5580058 – Uncharacterized protein, Aedes aegypti

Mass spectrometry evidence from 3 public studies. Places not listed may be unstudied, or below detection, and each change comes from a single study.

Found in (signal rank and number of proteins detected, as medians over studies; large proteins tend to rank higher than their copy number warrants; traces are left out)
- Aag-2 cells (Aedes aegypti with Chikungunya virus)  no. 550 of 1300 (1 study)
- testis (Aedes aegypti with Wolbachia pipientis)  no. 800 of 2400 (1 study)
- Aag-2 cells  no. 740 of 1400 (1 study)
- embryo (Aedes aegypti with Wolbachia pipientis)  no. 690 of 1000 (1 study)
- midgut  no. 1900 of 2900 (1 study)